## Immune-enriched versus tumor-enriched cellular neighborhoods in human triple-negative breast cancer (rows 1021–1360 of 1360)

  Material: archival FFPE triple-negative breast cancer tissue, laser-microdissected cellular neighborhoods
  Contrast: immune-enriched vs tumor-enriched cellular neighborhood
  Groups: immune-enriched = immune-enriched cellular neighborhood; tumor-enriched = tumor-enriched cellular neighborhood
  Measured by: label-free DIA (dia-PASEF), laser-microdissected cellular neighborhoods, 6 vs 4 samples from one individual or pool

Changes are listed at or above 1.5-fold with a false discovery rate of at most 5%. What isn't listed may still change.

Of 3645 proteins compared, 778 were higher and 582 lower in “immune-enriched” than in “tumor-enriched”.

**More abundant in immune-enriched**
gene	fold	consistent replicates
TBC1D13	2.1-fold	4/4
SNX12	2.1-fold	5/5
PNKD	2.1-fold	4/4
ERBIN	2-fold	4/4
PRKAA1	2-fold	6/6
HTT	2-fold	5/5
ACTA1	2-fold	6/6
CARHSP1	2-fold	6/6
AP2S1	2-fold	6/6
RASA1	2-fold	2/2
COLGALT1	2-fold	6/6
RNH1	2-fold	6/6
AMDHD2	2-fold	6/6
ACTBL2	2-fold	6/6
NSF	2-fold	6/6
CHMP7	2-fold	2/2
CUX1	2-fold	3/3
SLC27A1	2-fold	6/6
VPS18	2-fold	6/6
HM13	2-fold	4/4
EFL1	2-fold	5/5
PEPD	2-fold	6/6
ACAP2	2-fold	6/6
WDR1	2-fold	6/6
NAPRT	2-fold	6/6
DYM	2-fold	3/3
CSK	2-fold	6/6
GBP2	2-fold	6/6
LRCH4	2-fold	6/6
AP1B1	2-fold	6/6
SNX17	2-fold	4/5
CYRIB	2-fold	6/6
BTD	2-fold	4/4
MAP1B	2-fold	2/2
CASP1	2-fold	6/6
VPS11	2-fold	6/6
IMPDH1	1.9-fold	6/6
TAPBP	1.9-fold	6/6
KIF13B	1.9-fold	6/6
RNF170	1.9-fold	5/5
SH3KBP1	1.9-fold	5/5
TRAM1	1.9-fold	5/5
DOCK8	1.9-fold	6/6
STING1	1.9-fold	6/6
H1-1	1.9-fold	6/6
SLC25A20	1.9-fold	5/5
ERAP1	1.9-fold	6/6
PTPN12	1.9-fold	6/6
MIA2	1.9-fold	4/4
CDC42	1.9-fold	6/6
WDR91	1.9-fold	6/6
ARHGEF1	1.9-fold	6/6
AP2M1	1.9-fold	6/6
DPYSL2	1.9-fold	6/6
EPN1	1.9-fold	6/6
RAB5B	1.9-fold	6/6
WDR45B	1.9-fold	2/2
SDCBP2	1.9-fold	2/2
CXorf38	1.9-fold	6/6
MFSD10	1.9-fold	6/6
NF1	1.9-fold	2/2
DHRS4	1.9-fold	6/6
PRKAG1	1.9-fold	5/5
GMPR	1.9-fold	5/5
DDAH2	1.9-fold	6/6
SEC11C	1.9-fold	4/4
SKIC2	1.9-fold	5/5
H2BC1	1.9-fold	6/6
OTULIN	1.9-fold	6/6
ACTB	1.9-fold	6/6
HEBP2	1.9-fold	6/6
APMAP	1.9-fold	6/6
ATG3	1.9-fold	6/6
STIM1	1.9-fold	5/5
SMS	1.9-fold	5/5
CAPN7	1.9-fold	6/6
ABCB10	1.9-fold	5/5
LPCAT1	1.9-fold	6/6
ARHGEF11	1.9-fold	5/5
DERA	1.8-fold	6/6
RIC8A	1.8-fold	6/6
SYNGR2	1.8-fold	6/6
NFKB1	1.8-fold	6/6
IDE	1.8-fold	6/6
GGCT	1.8-fold	6/6
RAB4B	1.8-fold	6/6
XRCC4	1.8-fold	5/5
KPNA3	1.8-fold	5/5
TMEM167A	1.8-fold	6/6
DOP1B	1.8-fold	2/2
RAB43	1.8-fold	6/6
RRAGB	1.8-fold	6/6
ARL8B	1.8-fold	6/6
VPS33A	1.8-fold	6/6
EHBP1L1	1.8-fold	3/3
QSOX1	1.8-fold	5/5
FKBP15	1.8-fold	6/6
RUFY1	1.8-fold	6/6
AP2A1	1.8-fold	6/6
RAB3D	1.8-fold	6/6
CAPNS1	1.8-fold	6/6
CAPN1	1.8-fold	6/6
PGM2	1.8-fold	6/6
LNPEP	1.8-fold	6/6
HMGCL	1.8-fold	6/6
MGAT1	1.8-fold	6/6
ARHGAP17	1.8-fold	5/5
SUN2	1.8-fold	6/6
WARS1	1.8-fold	6/6
NUDT16	1.8-fold	6/6
USP15	1.8-fold	6/6
TOLLIP	1.8-fold	6/6
COMT	1.8-fold	5/5
CAPZA2	1.8-fold	6/6
ADSL	1.8-fold	6/6
TP53I3	1.8-fold	6/6
TSC22D4	1.8-fold	6/6
WDR11	1.8-fold	5/5
DNAJC13	1.8-fold	6/6
CD47	1.8-fold	5/6
HSPB1	1.8-fold	6/6
SNX1	1.7-fold	6/6
DDT	1.7-fold	5/5
RALB	1.7-fold	6/6
GNB1	1.7-fold	6/6
ITPR1	1.7-fold	5/5
SCYL2	1.7-fold	2/2
MAP2K1	1.7-fold	6/6
PARP4	1.7-fold	4/5
PRDX3	1.7-fold	6/6
RBM47	1.7-fold	3/3
LAMTOR2	1.7-fold	5/5
LHPP	1.7-fold	5/6
SPAG9	1.7-fold	5/5
RAB33B	1.7-fold	6/6
VPS51	1.7-fold	4/4
TSFM	1.7-fold	4/5
YWHAH	1.7-fold	6/6
BACC1	1.7-fold	5/5
CORO1B	1.7-fold	6/6
HSD17B12	1.7-fold	6/6
PITHD1	1.7-fold	6/6
ITPA	1.7-fold	5/5
RSU1	1.7-fold	6/6
TFRC	1.7-fold	6/6
IKBKG	1.7-fold	5/5
H4C1	1.7-fold	6/6
GPX4	1.7-fold	6/6
SNX9	1.7-fold	6/6
SNX3	1.7-fold	6/6
GET3	1.7-fold	6/6
PSME2	1.7-fold	6/6
WASHC4	1.7-fold	6/6
VCPIP1	1.7-fold	3/3
LYSMD2	1.7-fold	5/5
VPS25	1.7-fold	4/4
RAB14	1.7-fold	6/6
MSN	1.7-fold	6/6
ATM	1.7-fold	4/4
PCBD1	1.7-fold	6/6
GMPPA	1.7-fold	6/6
TAOK3	1.7-fold	6/6
SEC24A	1.7-fold	6/6
RRAS	1.7-fold	5/6
MT-ND5	1.6-fold	5/5
VPS29	1.6-fold	6/6
H2AC11/H2AC12/H2AC14/…	1.6-fold	6/6
APEH	1.6-fold	6/6
GMFB	1.6-fold	6/6
CLIC1	1.6-fold	6/6
S100A11	1.6-fold	6/6
PPP1CC	1.6-fold	2/2
STK4	1.6-fold	6/6
PFKFB2	1.6-fold	5/5
ALDH2	1.6-fold	6/6
LAP3	1.6-fold	6/6
CALR	1.6-fold	6/6
MVP	1.6-fold	6/6
GNB2	1.6-fold	5/5
HSD17B4	1.6-fold	6/6
CAPN2	1.6-fold	5/6
COX7A2	1.6-fold	6/6
FAHD1	1.6-fold	4/5
PANK4	1.6-fold	5/5
TM9SF3	1.6-fold	6/6
SNAPIN	1.6-fold	6/6
LAMTOR1	1.6-fold	6/6
DPP9	1.6-fold	6/6
MESD	1.6-fold	4/4
PRKAR1A	1.6-fold	6/6
GNPDA1	1.6-fold	6/6
MAPRE1	1.6-fold	6/6
NAMPT	1.6-fold	6/6
ARL8A	1.6-fold	5/5
LDAH	1.6-fold	3/3
MAPK1	1.6-fold	6/6
TMCO1	1.6-fold	6/6
VPS8	1.6-fold	5/5
RABGGTA	1.6-fold	6/6
ATL3	1.6-fold	5/6
BAG5	1.6-fold	5/5
ESYT1	1.6-fold	6/6
ANP32A	1.6-fold	5/5
ALDH16A1	1.6-fold	6/6
TRIM21	1.6-fold	6/6
PFAS	1.6-fold	6/6
CCDC22	1.6-fold	6/6
NOL11	1.6-fold	2/2
PSMA2	1.6-fold	6/6
ACOT7	1.6-fold	6/6
TLN1	1.6-fold	6/6
CFL1	1.6-fold	6/6
ATOX1	1.6-fold	6/6
GLOD4	1.5-fold	6/6
ARHGAP1	1.5-fold	6/6
GRK2	1.5-fold	6/6
DCTD	1.5-fold	6/6
GLUD1	1.5-fold	6/6
EML3	1.5-fold	5/5
IQGAP1	1.5-fold	6/6
ACTR1A	1.5-fold	6/6
BAX	1.5-fold	6/6
HS1BP3	1.5-fold	6/6
PGAM1	1.5-fold	6/6
FCSK	1.5-fold	4/4
GYG1	1.5-fold	6/6
WASHC5	1.5-fold	6/6
HEBP1	1.5-fold	6/6
CLTC	1.5-fold	6/6
DICER1	1.5-fold	3/3
FDXR	1.5-fold	4/4
ARHGEF18	1.5-fold	4/4
ANO10	1.5-fold	6/6
ANXA2	1.5-fold	6/6
EHD1	1.5-fold	6/6
GGA2	1.5-fold	3/3
CD44	1.5-fold	6/6
SEC11A	1.5-fold	6/6
VPS26A	1.5-fold	6/6
ATP13A1	1.5-fold	6/6
TAP1	1.5-fold	6/6
PCK2	1.5-fold	6/6
APPL1	1.5-fold	6/6
EPB41L3	1.5-fold	6/6

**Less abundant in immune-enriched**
gene	fold	consistent replicates
RACK1	1.6-fold	6/6
AAMDC	1.6-fold	6/6
THEM6	1.6-fold	4/4
PAICS	1.6-fold	6/6
SLC25A12	1.6-fold	6/6
TOMM34	1.6-fold	2/2
AGL	1.6-fold	6/6
DDX18	1.6-fold	5/5
MRPS27	1.6-fold	5/5
HYOU1	1.6-fold	6/6
ACACA	1.6-fold	2/2
EEF1D	1.6-fold	6/6
RAB34	1.6-fold	5/5
RBBP4	1.6-fold	5/5
ECH1	1.6-fold	6/6
DNAJA3	1.6-fold	4/4
HSPA1L	1.6-fold	6/6
NMRAL1	1.6-fold	5/5
HLA-B	1.6-fold	6/6
SRP14	1.6-fold	6/6
MPG	1.6-fold	6/6
DDX50	1.6-fold	4/4
HSDL2	1.6-fold	6/6
RCOR1	1.6-fold	3/3
SFPQ	1.6-fold	6/6
RAE1	1.6-fold	6/6
HPCAL1	1.6-fold	6/6
PKN2	1.6-fold	3/3
MYBBP1A	1.6-fold	5/5
TRMT10C	1.6-fold	3/3
PHF5A	1.6-fold	4/4
TCERG1	1.6-fold	6/6
EIF3G	1.6-fold	6/6
TEX10	1.6-fold	4/4
CCDC6	1.6-fold	6/6
DHX9	1.6-fold	6/6
ESRP1	1.6-fold	5/5
SMAD2	1.6-fold	5/5
SRSF6	1.6-fold	6/6
DCXR	1.6-fold	6/6
POLR1A	1.6-fold	4/4
CRYZ	1.6-fold	6/6
ATP5PF	1.6-fold	5/5
ANKHD1	1.6-fold	4/4
SEC24C	1.5-fold	6/6
SEH1L	1.5-fold	4/4
SNRNP200	1.5-fold	6/6
ELAVL1	1.5-fold	6/6
SHC1	1.5-fold	3/3
DHX15	1.5-fold	6/6
SRBD1	1.5-fold	5/5
MTA2	1.5-fold	5/5
POGZ	1.5-fold	4/4
HSPA4L	1.5-fold	3/3
ACADM	1.5-fold	6/6
CDK2	1.5-fold	5/5
QPCTL	1.5-fold	4/4
RRP12	1.5-fold	5/5
B3GAT3	1.5-fold	5/5
SMARCE1	1.5-fold	4/4
RER1	1.5-fold	6/6
EXOSC5	1.5-fold	5/5
DLD	1.5-fold	6/6
BCAS2	1.5-fold	4/4
MRRF	1.5-fold	4/4
AHCYL1	1.5-fold	5/5
MTHFD1L	1.5-fold	6/6
AK2	1.5-fold	6/6
BCCIP	1.5-fold	5/5
SNRPA1	1.5-fold	6/6
SNRPD3	1.5-fold	6/6
CELF1	1.5-fold	3/3
KTN1	1.5-fold	6/6
CDH3	1.5-fold	3/3
EXOSC10	1.5-fold	5/5
GNL3	1.5-fold	5/5
XRCC1	1.5-fold	5/5
MTIF2	1.5-fold	6/6
PGAM5	1.5-fold	5/5
MAP4	1.5-fold	6/6
CALU	1.5-fold	6/6
GPAA1	1.5-fold	3/3
DDX23	1.5-fold	5/5
ACYP2	1.5-fold	5/5
PARP10	1.5-fold	6/6
GSTK1	1.5-fold	6/6
API5	1.5-fold	6/6
NIPSNAP3A	1.5-fold	6/6
HNRNPM	1.5-fold	5/6
FAF2	1.5-fold	5/5
GFPT1	1.5-fold	6/6
RRS1	1.5-fold	4/4
NIT2	1.5-fold	6/6
PCBP2	1.5-fold	6/6
CACYBP	1.5-fold	6/6
CCT8	1.5-fold	6/6